Escherichia coli BW25113 lacking both TolC and YbjP versus wild type, exponential phase

TolC is the outer membrane channel used by the AcrAB and MacAB efflux pumps and by type I secretion, and YbjP is a lipoprotein that binds its periplasmic surface. Both genes were deleted in strain BW25113 by recombineering, and whole-cell proteomes of the double mutant and the parent were compared in exponential phase in Mueller Hinton broth. Loss of TolC is known to disturb the cell envelope and can trigger envelope stress responses.

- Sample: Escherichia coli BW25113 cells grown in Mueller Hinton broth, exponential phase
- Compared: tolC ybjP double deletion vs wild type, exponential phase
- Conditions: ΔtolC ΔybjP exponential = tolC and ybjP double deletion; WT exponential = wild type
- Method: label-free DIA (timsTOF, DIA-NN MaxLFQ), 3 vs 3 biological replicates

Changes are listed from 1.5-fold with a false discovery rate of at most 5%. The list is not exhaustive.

Of 2371 proteins compared, 178 were higher and 211 lower in “ΔtolC ΔybjP exponential” than in “WT exponential”.

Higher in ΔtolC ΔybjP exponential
Gene	Protein	Fold	Replicates agreeing
fimA	Type-1 fimbrial protein, A chain	95-fold	3/3
fimC	Chaperone protein FimC	29-fold	3/3
spy	Periplasmic chaperone Spy	22-fold	3/3
carA	Carbamoyl phosphate synthase small chain	11-fold	3/3
fhuA	Ferrichrome outer membrane transporter/phage receptor	8.5-fold	3/3
carB	Carbamoyl phosphate synthase large chain	8.5-fold	3/3
clpA	ATP-dependent Clp protease ATP-binding subunit ClpA	7.9-fold	3/3
pyrI	Aspartate carbamoyltransferase regulatory chain	7.9-fold	3/3
mdtA	Multidrug resistance protein MdtA	6.8-fold	3/3
pyrB	Aspartate carbamoyltransferase catalytic subunit	6.8-fold	3/3
mdtB	Multidrug resistance protein MdtB	6.6-fold	3/3
iraP	Anti-adapter protein IraP	5.8-fold	3/3
borD	Prophage lipoprotein Bor homolog	4.8-fold	3/3
ansB	L-asparaginase 2	4.8-fold	3/3
ydcH	Uncharacterized protein YdcH	4.4-fold	3/3
fepA	Ferrienterobactin receptor	4-fold	3/3
upp	Uracil phosphoribosyltransferase	3.8-fold	3/3
nfsA	Oxygen-insensitive NADPH nitroreductase	3.7-fold	3/3
ypfN	UPF0370 protein YpfN	3.4-fold	3/3
yibT	Uncharacterized protein YibT	3.4-fold	3/3
yhbW	Luciferase-like monooxygenase	3.2-fold	3/3
entB	Enterobactin synthase component B	3.1-fold	3/3
alaA	Glutamate-pyruvate aminotransferase AlaA	2.9-fold	3/3
emrA	Multidrug export protein EmrA	2.9-fold	3/3
yjjI	Uncharacterized protein YjjI	2.9-fold	3/3
ydcJ	2-oxoadipate dioxygenase/decarboxylase	2.8-fold	3/3
yrbL	Uncharacterized protein YrbL	2.8-fold	3/3
fhuC	Iron(3+)-hydroxamate import ATP-binding protein FhuC	2.7-fold	3/3
cecR	HTH-type transcriptional dual regulator CecR	2.7-fold	3/3
qseB	Transcriptional regulatory protein QseB	2.6-fold	3/3
entF	Enterobactin synthase component F	2.5-fold	3/3
yeaC	Uncharacterized protein YeaC	2.5-fold	3/3
yehR	Uncharacterized lipoprotein YehR	2.5-fold	3/3
rimL	Ribosomal-protein-serine acetyltransferase	2.5-fold	3/3
entA	2,3-dihydro-2,3-dihydroxybenzoate dehydrogenase	2.4-fold	3/3
ygiW	Protein YgiW	2.4-fold	3/3
fhuD	Iron(3+)-hydroxamate-binding protein FhuD	2.3-fold	3/3
yjbJ	UPF0337 protein YjbJ	2.3-fold	3/3
ybhS	Probable multidrug ABC transporter permease YbhS	2.3-fold	3/3
entC	Isochorismate synthase EntC	2.3-fold	3/3
idi	Isopentenyl-diphosphate Delta-isomerase	2.3-fold	3/3
ybhG	UPF0194 membrane protein YbhG	2.3-fold	3/3
csiE	Stationary phase-inducible protein CsiE	2.2-fold	3/3
lysU	Lysine--tRNA ligase, heat inducible	2.2-fold	3/3
lpxL	Lipid A biosynthesis lauroyltransferase	2.2-fold	3/3
fumC	Fumarate hydratase class II	2.2-fold	3/3
marR	Multiple antibiotic resistance protein MarR	2.2-fold	3/3
bioD2	ATP-dependent dethiobiotin synthetase BioD 2	2.2-fold	3/3
asnA	Aspartate--ammonia ligase	2.1-fold	3/3
acrA	Multidrug efflux pump subunit AcrA	2.1-fold	3/3
pfkB	ATP-dependent 6-phosphofructokinase isozyme 2	2.1-fold	3/3
napA	Periplasmic nitrate reductase	2-fold	3/3
gldA	Glycerol dehydrogenase	2-fold	3/3
pyrD	Dihydroorotate dehydrogenase (quinone)	2-fold	3/3
nikA	Nickel-binding periplasmic protein	2-fold	3/3
yjdM	Protein YjdM	2-fold	3/3
nfsB	Oxygen-insensitive NAD(P)H nitroreductase	2-fold	3/3
prpC	2-methylcitrate synthase	2-fold	3/3
fdnG	Formate dehydrogenase, nitrate-inducible, major subunit	2-fold	3/3
yeiR	Zinc chaperone YeiR	2-fold	3/3
acrR	HTH-type transcriptional regulator AcrR	1.9-fold	3/3
ompR	DNA-binding dual transcriptional regulator OmpR	1.9-fold	3/3
ridA	2-iminobutanoate/2-iminopropanoate deaminase	1.9-fold	3/3
yihI	Der GTPase-activating protein YihI	1.9-fold	3/3
lpxT	Lipid A 1-diphosphate synthase	1.9-fold	3/3
fadB	Fatty acid oxidation complex subunit alpha	1.9-fold	3/3
acrB	Multidrug efflux pump subunit AcrB	1.9-fold	3/3
yfeY	Uncharacterized protein YfeY	1.9-fold	3/3
yncE	Uncharacterized protein YncE	1.9-fold	3/3
kbl	2-amino-3-ketobutyrate coenzyme A ligase	1.9-fold	3/3
sixA	Phosphohistidine phosphatase SixA	1.9-fold	3/3
yfiB	Putative lipoprotein YfiB	1.9-fold	3/3
narH	Respiratory nitrate reductase 1 beta chain	1.9-fold	3/3
queE	7-carboxy-7-deazaguanine synthase	1.9-fold	3/3
yebV	Uncharacterized protein YebV	1.9-fold	3/3
uspG	Universal stress protein UP12	1.9-fold	3/3
slyX	Protein SlyX	1.8-fold	3/3
aldB	Aldehyde dehydrogenase B	1.8-fold	3/3
entE	Enterobactin synthase component E	1.8-fold	3/3
ompC	Outer membrane porin C	1.8-fold	3/3
dmsA	Dimethyl sulfoxide reductase DmsA	1.8-fold	3/3
purM	Phosphoribosylformylglycinamidine cyclo-ligase	1.8-fold	3/3
hemB	Delta-aminolevulinic acid dehydratase	1.8-fold	3/3
feoA	Fe(2+) transport protein A	1.8-fold	3/3
evgA	DNA-binding transcriptional activator EvgA	1.8-fold	3/3
ynhG	Probable L,D-transpeptidase YnhG	1.8-fold	3/3
pyrF	Orotidine 5'-phosphate decarboxylase	1.8-fold	3/3
kptA	RNA 2'-phosphotransferase	1.8-fold	3/3
sbmA	Peptide antibiotic transporter SbmA	1.8-fold	3/3
rimK	Ribosomal protein bS6--L-glutamate ligase	1.8-fold	3/3
envZ	Sensor histidine kinase EnvZ	1.8-fold	3/3
guaC	GMP reductase	1.8-fold	3/3
emtA	Endo-type membrane-bound lytic murein transglycosylase A	1.8-fold	3/3
cpxP	Periplasmic protein CpxP	1.8-fold	3/3
hybO	Hydrogenase-2 small chain	1.7-fold	3/3
pqqU	Pyrroloquinoline quinone transporter	1.7-fold	3/3
ygjH	tRNA-binding protein YgjH	1.7-fold	3/3
ispF	2-C-methyl-D-erythritol 2,4-cyclodiphosphate synthase	1.7-fold	3/3
fadE	Acyl-coenzyme A dehydrogenase	1.7-fold	3/3
yigL	Pyridoxal phosphate phosphatase YigL	1.7-fold	3/3
patZ	Peptidyl-lysine N-acetyltransferase PatZ	1.7-fold	3/3
maoP	Macrodomain Ori protein	1.7-fold	3/3
dsdA	D-serine dehydratase	1.7-fold	3/3
pqqL	Probable zinc protease PqqL	1.7-fold	3/3
tatE	Sec-independent protein translocase protein TatE	1.7-fold	3/3
ynjE	Thiosulfate sulfurtransferase YnjE	1.7-fold	3/3
hypE	Carbamoyl dehydratase HypE	1.7-fold	3/3
folP	Dihydropteroate synthase	1.7-fold	3/3
rihC	Non-specific ribonucleoside hydrolase RihC	1.7-fold	3/3
grxB	Glutaredoxin 2	1.7-fold	3/3
rpoS	RNA polymerase sigma factor RpoS	1.7-fold	3/3
malE	Maltose/maltodextrin-binding periplasmic protein	1.6-fold	3/3
yajL	Protein/nucleic acid deglycase 3	1.6-fold	3/3
glnA	Glutamine synthetase	1.6-fold	3/3
msrB	Peptide methionine sulfoxide reductase MsrB	1.6-fold	3/3
adk	Adenylate kinase	1.6-fold	3/3
pabA	Aminodeoxychorismate synthase component 2	1.6-fold	3/3
pyrE	Orotate phosphoribosyltransferase	1.6-fold	3/3
eco	Ecotin	1.6-fold	3/3
yqcA	Flavodoxin YqcA	1.6-fold	3/3
mdlA	Multidrug resistance-like ATP-binding protein MdlA	1.6-fold	3/3
dsbA	Thiol:disulfide interchange protein DsbA	1.6-fold	3/3
yecD	Isochorismatase family protein YecD	1.6-fold	3/3
fadA	3-ketoacyl-CoA thiolase FadA	1.6-fold	3/3
cysP	Thiosulfate-binding protein	1.6-fold	3/3
add	Adenosine deaminase	1.6-fold	3/3
cdaR	Carbohydrate diacid regulator	1.6-fold	3/3
degP	Periplasmic serine endoprotease DegP	1.6-fold	3/3
ycdX	Probable phosphatase YcdX	1.6-fold	3/3
nrdD	Anaerobic ribonucleoside-triphosphate reductase	1.6-fold	3/3
fepB	Ferric enterobactin-binding periplasmic protein FepB	1.6-fold	3/3
hypB	Hydrogenase maturation factor HypB	1.6-fold	3/3
speD	S-adenosylmethionine decarboxylase proenzyme	1.5-fold	3/3
glaH	Glutarate 2-hydroxylase	1.5-fold	3/3
glyA	Serine hydroxymethyltransferase	1.5-fold	3/3
holE	DNA polymerase III subunit theta	1.5-fold	3/3
ubiC	Chorismate pyruvate-lyase	1.5-fold	3/3
mltA	Membrane-bound lytic murein transglycosylase A	1.5-fold	3/3
speE	Polyamine aminopropyltransferase	1.5-fold	3/3
yggN	Uncharacterized protein YggN	1.5-fold	3/3
manY	PTS system mannose-specific EIIC component	1.5-fold	3/3
glnH	Glutamine-binding periplasmic protein	1.5-fold	3/3
lpxC	UDP-3-O-acyl-N-acetylglucosamine deacetylase	1.5-fold	3/3
efeO	Iron uptake system component EfeO	1.5-fold	3/3
gsiB	Glutathione-binding protein GsiB	1.5-fold	3/3
fadH	2,4-dienoyl-CoA reductase [(2E)-enoyl-CoA-producing]	1.5-fold	3/3
pyrC	Dihydroorotase	1.5-fold	3/3
gstA	Glutathione S-transferase GstA	1.5-fold	3/3
iclR	Transcriptional repressor IclR	1.5-fold	3/3
ppiA	Peptidyl-prolyl cis-trans isomerase A	1.5-fold	3/3
yeeZ	Protein YeeZ	1.5-fold	3/3

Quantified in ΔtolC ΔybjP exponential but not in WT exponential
Gene	Name	Replicates detected
fimD	Outer membrane usher protein FimD	3/3
ybgA	Uncharacterized protein YbgA	3/3
fimH	Type 1 fimbrin D-mannose specific adhesin	3/3
lrhA	Probable HTH-type transcriptional regulator LrhA	3/3
yhcN	Uncharacterized protein YhcN	3/3
fimF	Protein FimF	3/3
fimG	Protein FimG	3/3
yfeK	Uncharacterized protein YfeK	3/3
caiF	Transcriptional activatory protein CaiF	3/3
prpB	2-methylisocitrate lyase	3/3
yhbO	Protein/nucleic acid deglycase 2	3/3
phoH	Protein PhoH	3/3
nrfA	Cytochrome c-552	3/3
ebgC	Evolved beta-galactosidase subunit beta	3/3
ybhR	Probable multidrug ABC transporter permease YbhR	3/3
evgS	Sensor protein EvgS	3/3
yjeM	Inner membrane transporter YjeM	3/3
yjdN	Protein YjdN	3/3
uspC	Universal stress protein C	3/3
ybfA	Uncharacterized protein YbfA	3/3
ybaM	Uncharacterized protein YbaM	3/3
yafO	mRNA interferase toxin YafO	3/3
ybaP	Uncharacterized protein YbaP	3/3
qseC	Sensor protein QseC	3/3
cutA	Divalent-cation tolerance protein CutA	3/3
entH	Proofreading thioesterase EntH	3/3
treF	Cytoplasmic trehalase	3/3

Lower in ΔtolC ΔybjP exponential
Gene	Name	Fold	Replicates agreeing
fliC	Flagellin	460-fold	3/3
cheW	Chemotaxis protein CheW	250-fold	3/3
cheY	Chemotaxis protein CheY	130-fold	2/2
tsr	Methyl-accepting chemotaxis protein I	100-fold	3/3
flgC	Flagellar basal-body rod protein FlgC	69-fold	3/3
flgB	Flagellar basal body rod protein FlgB	54-fold	3/3
flgH	Flagellar L-ring protein	44-fold	2/2
fliL	Flagellar protein FliL	41-fold	3/3
fliG	Flagellar motor switch protein FliG	38-fold	3/3
flgE	Flagellar hook protein FlgE	35-fold	3/3
sstT	Serine/threonine transporter SstT	31-fold	3/3
fliM	Flagellar motor switch protein FliM	30-fold	3/3
ompF	Outer membrane porin F	29-fold	3/3
cheZ	Protein phosphatase CheZ	27-fold	2/2
fliK	Flagellar hook-length control protein	27-fold	3/3
puuE	4-aminobutyrate aminotransferase PuuE	22-fold	3/3
puuA	Gamma-glutamylputrescine synthetase PuuA	20-fold	3/3
thrP	Threonine/serine transporter ThrP	18-fold	3/3
fliF	Flagellar M-ring protein	16-fold	3/3
fliA	RNA polymerase sigma factor FliA	16-fold	3/3
puuD	Gamma-glutamyl-gamma-aminobutyrate hydrolase PuuD	16-fold	3/3
puuC	NADP/NAD-dependent aldehyde dehydrogenase PuuC	16-fold	3/3
dppA	Dipeptide-binding protein	14-fold	3/3
dppB	Dipeptide transport system permease protein DppB	14-fold	3/3
flgI	Flagellar P-ring protein	13-fold	2/2
flhD	Flagellar transcriptional regulator FlhD	11-fold	3/3
ymgD	Uncharacterized protein YmgD	11-fold	3/3
gltP	Proton/glutamate-aspartate symporter	8.6-fold	3/3
gdhA	NADP-specific glutamate dehydrogenase	8.1-fold	3/3
flgM	Negative regulator of flagellin synthesis	7.2-fold	3/3
cycA	D-serine/D-alanine/glycine transporter	6.3-fold	3/3
recE	Exodeoxyribonuclease 8	6-fold	3/3
cueR	HTH-type transcriptional regulator CueR	5.9-fold	2/2
rbsC	Ribose import permease protein RbsC	5.7-fold	3/3
sdiA	Regulatory protein SdiA	5.6-fold	2/2
rbsA	Ribose import ATP-binding protein RbsA	5.5-fold	3/3
argT	Lysine/arginine/ornithine-binding periplasmic protein	5.3-fold	3/3
serA	D-3-phosphoglycerate dehydrogenase	4.7-fold	3/3
glcB	Malate synthase G	4.7-fold	3/3
rbsK	Ribokinase	4.3-fold	3/3
patA	Putrescine aminotransferase	4.3-fold	3/3
modB	Molybdenum transport system permease protein ModB	4.3-fold	2/2
nmpC	Putative outer membrane porin protein NmpC	4.1-fold	3/3
ilvE	Branched-chain-amino-acid aminotransferase	4.1-fold	3/3
modC	Molybdenum import ATP-binding protein ModC	4-fold	3/3
puuR	HTH-type transcriptional regulator PuuR	4-fold	3/3
rbsD	D-ribose pyranase	4-fold	3/3
rbsB	Ribose import binding protein RbsB	3.9-fold	3/3
allB	Allantoinase	3.8-fold	3/3
glcG	Protein GlcG	3.6-fold	3/3
aer	Aerotaxis receptor	3.5-fold	2/2
ydiJ	D-2-hydroxyglutarate dehydrogenase	3.4-fold	3/3
ygaC	Uncharacterized protein YgaC	3.4-fold	3/3
menI	1,4-dihydroxy-2-naphthoyl-CoA hydrolase	3.4-fold	3/3
cstA	Peptide transporter CstA	3.4-fold	3/3
nlpA	Lipoprotein 28	3.4-fold	3/3
lrp	Leucine-responsive regulatory protein	3.4-fold	3/3
wbbL	Rhamnosyltransferase WbbL	3.2-fold	3/3
sra	Stationary-phase-induced ribosome-associated protein	3.1-fold	3/3
tcyN	L-cystine transport system ATP-binding protein TcyN	3.1-fold	3/3
ydiY	Uncharacterized protein YdiY	3.1-fold	3/3
gltK	Glutamate/aspartate import permease protein GltK	3-fold	3/3
glcF	Glycolate oxidase iron-sulfur subunit	3-fold	3/3
hdhA	7alpha-hydroxysteroid dehydrogenase	3-fold	3/3
livJ	Leu/Ile/Val-binding protein	3-fold	3/3
ompT	Protease 7	2.9-fold	3/3
mliC	Membrane-bound lysozyme inhibitor of C-type lysozyme	2.9-fold	2/2
ilvD	Dihydroxy-acid dehydratase	2.9-fold	3/3
livK	Leucine-specific-binding protein	2.8-fold	3/3
yidQ	Uncharacterized protein YidQ	2.8-fold	3/3
sufE	Cysteine desulfuration protein SufE	2.8-fold	3/3
yagU	Inner membrane protein YagU	2.8-fold	3/3
pliG	Inhibitor of g-type lysozyme	2.8-fold	3/3
purU	Formyltetrahydrofolate deformylase	2.7-fold	3/3
nanX	Sialic acid transporter NanX	2.6-fold	3/3
sdaB	L-serine dehydratase 2	2.6-fold	3/3
ilvA	L-threonine dehydratase biosynthetic IlvA	2.6-fold	3/3
tcyL	L-cystine transport system permease protein TcyL	2.5-fold	3/3
hyaC	Probable Ni/Fe-hydrogenase 1 B-type cytochrome subunit	2.5-fold	3/3
putP	Sodium/proline symporter	2.5-fold	3/3
sdaC	Serine transporter SdaC	2.5-fold	3/3
fucA	L-fuculose phosphate aldolase	2.4-fold	2/2
dcyD	D-cysteine desulfhydrase	2.4-fold	3/3
tcyJ	L-cystine-binding protein TcyJ	2.4-fold	3/3
gltI	Glutamate/aspartate import solute-binding protein	2.4-fold	3/3
nanM	N-acetylneuraminate epimerase	2.3-fold	3/3
recT	Protein RecT	2.3-fold	2/2
garR	2-hydroxy-3-oxopropionate reductase	2.3-fold	3/3
panB	3-methyl-2-oxobutanoate hydroxymethyltransferase	2.3-fold	3/3
gltJ	Glutamate/aspartate import permease protein GltJ	2.2-fold	3/3
gltB	Glutamate synthase [NADPH] large chain	2.2-fold	3/3
nanQ	N-acetylneuraminate anomerase NanQ	2.1-fold	3/3
modA	Molybdate-binding protein ModA	2.1-fold	3/3
nanT	Sialic acid transporter NanT	2.1-fold	3/3
sdhC	Succinate dehydrogenase cytochrome b556 subunit	2.1-fold	3/3
nanC	N-acetylneuraminic acid outer membrane channel protein NanC	2-fold	3/3
leuC	3-isopropylmalate dehydratase large subunit	2-fold	3/3
nudF	ADP-ribose pyrophosphatase	2-fold	3/3
glcD	Glycolate oxidase subunit GlcD	2-fold	3/3
gatC	PTS system galactitol-specific EIIC component	2-fold	3/3
nanK	N-acetylmannosamine kinase	2-fold	3/3
gudD	Glucarate dehydratase	2-fold	3/3
gltD	Glutamate synthase [NADPH] small chain	2-fold	3/3
mltC	Membrane-bound lytic murein transglycosylase C	2-fold	3/3
nanE	Putative N-acetylmannosamine-6-phosphate 2-epimerase	2-fold	3/3
gatD	Galactitol 1-phosphate 5-dehydrogenase	1.9-fold	3/3
cnu	OriC-binding nucleoid-associated protein	1.9-fold	3/3
wzzB	Chain length determinant protein	1.9-fold	3/3
araC	Arabinose operon regulatory protein	1.9-fold	3/3
ahr	Aldehyde reductase Ahr	1.9-fold	3/3
aroC	Chorismate synthase	1.9-fold	3/3
ilvH	Acetolactate synthase isozyme 3 small subunit	1.9-fold	3/3
aat	Leucyl/phenylalanyl-tRNA--protein transferase	1.9-fold	3/3
gltL	Glutamate/aspartate import ATP-binding protein GltL	1.9-fold	3/3
gatY	D-tagatose-1,6-bisphosphate aldolase subunit GatY	1.8-fold	3/3
ygfF	Uncharacterized oxidoreductase YgfF	1.8-fold	2/2
garL	5-keto-4-deoxy-D-glucarate aldolase	1.8-fold	3/3
preT	NAD-dependent dihydropyrimidine dehydrogenase subunit PreT	1.8-fold	3/3
dadX	Alanine racemase, catabolic	1.8-fold	3/3
nanA	N-acetylneuraminate lyase	1.8-fold	3/3
yciT	Uncharacterized HTH-type transcriptional regulator YciT	1.8-fold	3/3
glcE	Glycolate oxidase subunit GlcE	1.8-fold	3/3
insL1/insL2/insL3	Putative transposase InsL for insertion sequence element IS186A	1.8-fold	3/3
argI	Ornithine carbamoyltransferase subunit I	1.8-fold	3/3
flu	Antigen 43	1.8-fold	3/3
wbbK	Putative glycosyltransferase WbbK	1.8-fold	3/3
aroG	Phospho-2-dehydro-3-deoxyheptonate aldolase, Phe-sensitive	1.8-fold	3/3
ivy	Inhibitor of vertebrate lysozyme	1.8-fold	3/3
comR	HTH-type transcriptional repressor ComR	1.8-fold	3/3
paaY	Phenylacetic acid degradation protein PaaY	1.8-fold	3/3
gatZ	D-tagatose-1,6-bisphosphate aldolase subunit GatZ	1.7-fold	3/3
garK	Glycerate 2-kinase	1.7-fold	3/3
rfbX	Putative O-antigen transporter	1.7-fold	3/3
hcaR	Hca operon transcriptional activator HcaR	1.7-fold	3/3
oppA	Periplasmic oligopeptide-binding protein OppA	1.7-fold	3/3
araF	L-arabinose-binding periplasmic protein	1.7-fold	3/3
dadA	D-amino acid dehydrogenase	1.7-fold	3/3
acs	Acetyl-coenzyme A synthetase	1.7-fold	3/3
eutL	Bacterial microcompartment shell protein EutL	1.7-fold	3/3
gcvP	Glycine dehydrogenase (decarboxylating)	1.7-fold	3/3
hyaB	Hydrogenase-1 large chain	1.7-fold	3/3
treR	HTH-type transcriptional regulator TreR	1.7-fold	3/3
asd	Aspartate-semialdehyde dehydrogenase	1.7-fold	3/3
waaS	Lipopolysaccharide core biosynthesis protein WaaS	1.7-fold	3/3
hslJ	Heat shock protein HslJ	1.7-fold	3/3
yqeB	Uncharacterized protein YqeB	1.6-fold	3/3
fecA	Fe(3+) dicitrate transport protein FecA	1.6-fold	3/3
yfdI	Uncharacterized protein YfdI	1.6-fold	3/3
yjcE	Uncharacterized Na(+)/H(+) exchanger YjcE	1.6-fold	3/3
phoP	Transcriptional regulatory protein PhoP	1.6-fold	3/3
wbbJ	Putative lipopolysaccharide biosynthesis O-acetyl transferase WbbJ	1.6-fold	3/3
nupC	Nucleoside permease NupC	1.6-fold	3/3
brnQ	Branched-chain amino acid permease BrnQ	1.6-fold	3/3
grxA	Glutaredoxin 1	1.6-fold	3/3
pheA	Bifunctional chorismate mutase/prephenate dehydratase	1.6-fold	3/3
ftnA	Bacterial non-heme ferritin	1.6-fold	3/3
oppB	Oligopeptide transport system permease protein OppB	1.6-fold	3/3
waaJ	Lipopolysaccharide 1,2-glucosyltransferase	1.6-fold	3/3
metC	Cystathionine beta-lyase MetC	1.6-fold	3/3
oppC	Oligopeptide transport system permease protein OppC	1.6-fold	3/3
rapZ	RNase adapter protein RapZ	1.6-fold	3/3
cydB	Cytochrome bd-I ubiquinol oxidase subunit 2	1.6-fold	3/3
sapD	Putrescine export system ATP-binding protein SapD	1.6-fold	3/3
srlD	Sorbitol-6-phosphate 2-dehydrogenase	1.6-fold	3/3
sucC	Succinate--CoA ligase [ADP-forming] subunit beta	1.5-fold	3/3
tamA	Translocation and assembly module subunit TamA	1.5-fold	3/3
wbbI	Beta-1,6-galactofuranosyltransferase WbbI	1.5-fold	3/3
srlB	PTS system glucitol/sorbitol-specific EIIA component	1.5-fold	3/3
ynaI	Low conductance mechanosensitive channel YnaI	1.5-fold	3/3
sucD	Succinate--CoA ligase [ADP-forming] subunit alpha	1.5-fold	3/3
oppD	Oligopeptide transport ATP-binding protein OppD	1.5-fold	3/3
rimP	Ribosome maturation factor RimP	1.5-fold	3/3
nfrA	Bacteriophage adsorption protein A	1.5-fold	3/3
gudX	Glucarate dehydratase-related protein	1.5-fold	3/3
hns	DNA-binding protein H-NS	1.5-fold	3/3

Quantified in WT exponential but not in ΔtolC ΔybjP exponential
Gene name	Protein	Replicates detected
tar	Methyl-accepting chemotaxis protein II	3/3
tolC	Outer membrane protein TolC	3/3
ycgR	Flagellar brake protein YcgR	3/3
flhA	Flagellar biosynthesis protein FlhA	3/3
flgD	Basal-body rod modification protein FlgD	3/3
flhE	Flagellar protein FlhE	3/3
trg	Methyl-accepting chemotaxis protein III	3/3
fliH	Flagellar assembly protein FliH	3/3
flgG	Flagellar basal-body rod protein FlgG	3/3
pdeH	Cyclic di-GMP phosphodiesterase PdeH	3/3
crfC	Clamp-binding protein CrfC	3/3
ybjP	Uncharacterized lipoprotein YbjP	3/3
motA	Motility protein A	3/3
fliZ	Regulator of sigma S factor FliZ	3/3
fliS	Flagellar secretion chaperone FliS	3/3
motB	Motility protein B	3/3
fliO	Flagellar protein FliO	3/3
tap	Methyl-accepting chemotaxis protein IV	3/3
cheB	Protein-glutamate methylesterase/protein-glutamine glutaminase	3/3
puuB	Gamma-glutamylputrescine oxidoreductase	3/3
fliI	Flagellum-specific ATP synthase	3/3
fliP	Flagellar biosynthetic protein FliP	3/3
flgA	Flagella basal body P-ring formation protein FlgA	3/3
yjcZ	Uncharacterized protein YjcZ	3/3
glxR	2-hydroxy-3-oxopropionate reductase	3/3
flxA	Protein FlxA	3/3
ynjH	Uncharacterized protein YnjH	3/3
cheR	Chemotaxis protein methyltransferase	3/3
yghJ	Putative lipoprotein AcfD homolog	3/3
gcl	Glyoxylate carboligase	3/3
fliE	Flagellar hook-basal body complex protein FliE	3/3
fliT	Flagellar protein FliT	3/3
flhC	Flagellar transcriptional regulator FlhC	3/3
flhB	Flagellar biosynthetic protein FlhB	3/3
hcxA	Hydroxycarboxylate dehydrogenase A	3/3
fumD	Fumarase D	3/3

Flagellar, motor and chemotaxis proteins fall sharply, from flagellin and the master regulator FlhD to CheW, CheY and the chemoreceptors, while the type 1 fimbrial operon (FimA, FimC, FimD, FimF, FimG, FimH) rises. This switch from motility to fimbriae, together with higher levels of the envelope stress chaperone Spy and the MdtAB efflux pump, is consistent with known effects of tolC loss on the envelope. The putrescine utilization (Puu) enzymes and the dipeptide transporter are also lower, and TolC and YbjP are not detected in the mutant, as expected.